== Drosophila melanogaster Moesin/ezrin/radixin homolog 1 (yrt) ==

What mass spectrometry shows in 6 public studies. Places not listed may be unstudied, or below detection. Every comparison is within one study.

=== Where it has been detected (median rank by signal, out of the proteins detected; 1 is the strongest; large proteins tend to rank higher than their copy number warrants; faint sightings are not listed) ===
head — no. 3300 of 5800 (2 studies, 3100 to 3500)

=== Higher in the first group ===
P. entomophila infection (16 h) vs uninfected, in dissected guts of adult female Drosophila melanogaster: 1.7x (n=5)

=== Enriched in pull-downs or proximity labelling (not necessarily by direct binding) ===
formaldehyde crosslinked vs non-crosslinked, in oligo-dT polyA+ RNA pull-downs from Drosophila S2 cells: 4.8x (n=3)
poly(I:C) vs poly(C), in nucleic acid affinity pull-downs from lysates of Drosophila melanogaster S2 cells: 4x (n=4)
hangover-FLAG anti-FLAG IP vs untagged control anti-FLAG IP, in nuclear extracts of Drosophila S2 cells: quantified only in hangover-FLAG IP (n=3)